# Glucose energy metabolites in plasma of healthy BALB/c mice

Blood plasma was collected from untreated, tumor-free BALB/c mice, the healthy reference group in a model of chemotherapy-induced cancer cachexia. A targeted LC-MRM panel in negative ion mode measured metabolites of glycolysis, the pentose phosphate pathway, the citric acid cycle and adenine nucleotides.

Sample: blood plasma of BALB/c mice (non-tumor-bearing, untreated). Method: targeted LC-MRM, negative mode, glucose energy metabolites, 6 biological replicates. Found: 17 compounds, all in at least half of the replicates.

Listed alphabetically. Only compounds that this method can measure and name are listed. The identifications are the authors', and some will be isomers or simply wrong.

3-Phosphoglyceric acid
6-Phosphogluconic acid
AMP
ATP
Citric acid
Fructose 1,6-bisphosphate
Fumaric acid
Glucose
Glucose 6-phosphate
Lactic acid
Malic acid
Phosphoenolpyruvic acid
Pyruvic acid
Ribose 1,5-bisphosphate
Ribose 5-phosphate
Sedoheptulose 7-phosphate
Succinic acid

ATP, hexose phosphates and other phosphorylated intermediates are mainly intracellular. Their signal in plasma can be affected by release from blood cells during collection.